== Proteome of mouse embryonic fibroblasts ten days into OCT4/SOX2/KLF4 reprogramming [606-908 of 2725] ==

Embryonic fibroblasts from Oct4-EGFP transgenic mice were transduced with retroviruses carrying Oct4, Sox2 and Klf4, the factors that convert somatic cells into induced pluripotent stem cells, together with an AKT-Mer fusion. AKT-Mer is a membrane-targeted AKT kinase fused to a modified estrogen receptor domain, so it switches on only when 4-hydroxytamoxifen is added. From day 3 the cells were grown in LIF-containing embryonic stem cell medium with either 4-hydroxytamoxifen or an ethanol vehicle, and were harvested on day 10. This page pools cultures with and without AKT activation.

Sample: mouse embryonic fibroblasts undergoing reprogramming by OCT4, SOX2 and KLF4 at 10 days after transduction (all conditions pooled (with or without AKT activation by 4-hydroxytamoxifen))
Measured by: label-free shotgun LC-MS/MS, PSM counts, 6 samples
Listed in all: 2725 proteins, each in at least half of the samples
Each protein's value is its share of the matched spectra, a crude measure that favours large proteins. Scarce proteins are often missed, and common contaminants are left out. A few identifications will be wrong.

Sucla2; 0.045%
Hspa12b; 0.045%
Rai14; 0.045%
Actr1b; 0.045%
Nudc; 0.044%
P4ha2; 0.044%
Ube2n; 0.044%
Cyb5a; 0.044%
Ppp2r1b; 0.044%
Rpl14; 0.044%
Thbs1; 0.044%
Dnaja2; 0.044%
Ppp2ca; 0.044%
Rpl32; 0.044%
Ctnnb1; 0.044%
Ppa1; 0.044%
Strap; 0.044%
Park7; 0.044%
Ak1; 0.044%
Gnb1; 0.044%
Acot7; 0.043%
Nop58; 0.043%
Rpl28; 0.043%
Tpt1; 0.043%
Rpl27a; 0.043%
Rpl18a; 0.043%
Aco1; 0.043%
Manf; 0.043%
Hint1; 0.043%
Prmt1; 0.043%
Gart; 0.043%
Aldh18a1; 0.043%
Dynll1; 0.043%
Dnaja1; 0.043%
Rps14; 0.043%
Sec61a1; 0.043%
Cd109; 0.043%
H1-5; 0.043%
Ppp2cb; 0.043%
Klc1; 0.043%
Capg; 0.042%
Itgav; 0.042%
Dpp3; 0.042%
Fbn1; 0.042%
Trap1; 0.042%
Plaa; 0.042%
Gna11; 0.042%
Dbi; 0.042%
Vdac3; 0.042%
Add1; 0.042%
Dock7; 0.042%
Rpl23a; 0.042%
Xpnpep1; 0.042%
Dlat; 0.042%
Plod3; 0.041%
Naca; 0.041%
Acaa2; 0.041%
Igf2bp2; 0.041%
Acaa1a; 0.041%
Dhrs1; 0.041%
Cox4i1; 0.041%
Dbnl; 0.041%
Mtarc2; 0.041%
Atp5pb; 0.041%
Cbr1; 0.041%
Ap1g1; 0.041%
Ecpas; 0.041%
Suclg1; 0.041%
Erlin2; 0.041%
Ddx6; 0.041%
Sparc; 0.041%
Tpd52l2; 0.041%
Rps20; 0.041%
Farsa; 0.041%
Rpl15; 0.041%
Pitpna; 0.04%
Lman1; 0.04%
Galnt2; 0.04%
Ruvbl2; 0.04%
Fdps; 0.04%
Capza1; 0.04%
Snx18; 0.04%
Abcf1; 0.04%
Spr; 0.04%
Rab6a; 0.04%
Atp2b4; 0.04%
Adss2; 0.04%
Fn1; 0.04%
Rab8a; 0.04%
Atp5pd; 0.04%
FAM120A; 0.04%
Coro1b; 0.04%
Ugt1a6; 0.04%
Ehd2; 0.04%
Ppp2r2a; 0.039%
Cad; 0.039%
Ifit1; 0.039%
Rcn3; 0.039%
Rpl21; 0.039%
Txn; 0.039%
Hsd17b4; 0.039%
Sec22b; 0.039%
Hadh; 0.039%
Atp1b3; 0.039%
Acad9; 0.039%
Cope; 0.039%
Rap1a; 0.039%
Rigi; 0.039%
Ctsa; 0.039%
Snrpd2; 0.039%
Psme2; 0.039%
Sdhb; 0.039%
Myo1e; 0.039%
Aldoc; 0.039%
Rbbp7; 0.038%
Anxa11; 0.038%
Impdh2; 0.038%
Add3; 0.038%
Mtdh; 0.038%
Ddx21; 0.038%
Mov10; 0.038%
Ehd3; 0.038%
Tjp1; 0.038%
Hmgcs1; 0.038%
Rps17; 0.038%
Ap3d1; 0.038%
Rbbp4; 0.038%
Rad23b; 0.038%
Asph; 0.038%
Plod2; 0.038%
Rab5c; 0.038%
Sae1; 0.038%
Srsf7; 0.038%
Srsf3; 0.038%
Slc25a12; 0.037%
Casp3; 0.037%
Ybx3; 0.037%
Krt7; 0.037%
Ergic1; 0.037%
Pcolce; 0.037%
Cltb; 0.037%
Mtch2; 0.037%
Twf1; 0.037%
Farsb; 0.037%
Nsfl1c; 0.037%
Kank2; 0.037%
Lgals3; 0.037%
Thy1; 0.037%
Kpna4; 0.037%
Igf2r; 0.037%
Yars1; 0.037%
Hdgf; 0.037%
H1-1; 0.037%
S100a6; 0.037%
H1-4; 0.037%
Nrdc; 0.037%
Glo1; 0.036%
Rcn2; 0.036%
Sec23ip; 0.036%
Cpne1; 0.036%
Rab8b; 0.036%
Sfn; 0.036%
Cth; 0.036%
Hexb; 0.036%
Capn1; 0.036%
Septin8; 0.036%
Dhx15; 0.036%
Ppid; 0.036%
Pcna; 0.036%
Ddah2; 0.036%
Nxn; 0.036%
Dnm3; 0.036%
Txnl1; 0.035%
Rpl11; 0.035%
Pak2; 0.035%
Fus; 0.035%
Ubqln1; 0.035%
Eif5b; 0.035%
Hnrnpdl; 0.035%
Gstp1; 0.035%
Copg2; 0.035%
Col12a1; 0.035%
Rpl24; 0.035%
Gnai3; 0.035%
Sh3bgrl; 0.035%
Cox5a; 0.035%
Rbm39; 0.035%
S100a10; 0.035%
Tpr; 0.035%
Rps5; 0.035%
Cast; 0.035%
Chmp4b; 0.035%
Galk1; 0.035%
Prdx3; 0.035%
Rab5b; 0.034%
Hdac1; 0.034%
Gna14; 0.034%
Rsu1; 0.034%
Nap1l1; 0.034%
Ctps1; 0.034%
Rras2; 0.034%
Ndufa10; 0.034%
Ppp1r7; 0.034%
Slc25a11; 0.034%
Rangap1; 0.034%
Dlst; 0.034%
Lmnb2; 0.034%
Uap1l1; 0.034%
RTRAF; 0.034%
Nomo1; 0.034%
Mcm4; 0.034%
Picalm; 0.034%
Bub3; 0.034%
Parp1; 0.034%
Tes; 0.034%
Eif5; 0.033%
Ide; 0.033%
Ubqln2; 0.033%
Rpl18; 0.033%
Ldhb; 0.033%
Snrpb; 0.033%
Snx1; 0.033%
Colgalt1; 0.033%
Napa; 0.033%
Arpc5; 0.033%
Sacm1l; 0.033%
Dync1i2; 0.033%
Ak2; 0.033%
Anpep; 0.033%
Bcap31; 0.033%
Diaph1; 0.033%
Ybx1; 0.033%
Arl8b; 0.033%
Rps21; 0.033%
Stk24; 0.033%
Nans; 0.033%
Sqor; 0.033%
Cyp51a1; 0.033%
Slc25a1; 0.032%
Col6a1; 0.032%
Nup93; 0.032%
Rcn1; 0.032%
Psmd8; 0.032%
Srrt; 0.032%
Hsd17b10; 0.032%
Ptk7; 0.032%
Fbl; 0.032%
Ndufv1; 0.032%
Eif3i; 0.032%
Dnm1; 0.032%
Stom; 0.032%
Ube2v2; 0.032%
Ube2k; 0.032%
Acads; 0.032%
Pdia5; 0.032%
Edc4; 0.032%
Rps26; 0.032%
Rras; 0.032%
Mapk3; 0.031%
Ptges3; 0.031%
Scfd1; 0.031%
Rpl31; 0.031%
Pfas; 0.031%
Tmed2; 0.031%
Phgdh; 0.031%
Swap70; 0.031%
Ube2l3; 0.031%
Rps24; 0.031%
Eif4g2; 0.031%
Cops5; 0.031%
Aifm1; 0.031%
Eif4h; 0.031%
Srp68; 0.031%
Echs1; 0.031%
Syne2; 0.031%
Rbmxl1; 0.03%
Cacybp; 0.03%
Ahcyl1; 0.03%
Csde1; 0.03%
Cops2; 0.03%
Ube2v1; 0.03%
Ndufa9; 0.03%
Cpt2; 0.03%
Hdac2; 0.03%
Mcm7; 0.03%
Eif2a; 0.03%
Stt3b; 0.03%
Dynll2; 0.03%
Skp1; 0.03%
Decr1; 0.03%
P3h1; 0.03%
Naa15; 0.03%
Mcm2; 0.03%
Got1; 0.03%
Cdc37; 0.03%
Bzw2; 0.03%
Tmod3; 0.03%
Ces1f; 0.03%
Plp2; 0.03%
Txndc12; 0.03%
Sf3a1; 0.03%
Psma1; 0.03%
S100a4; 0.03%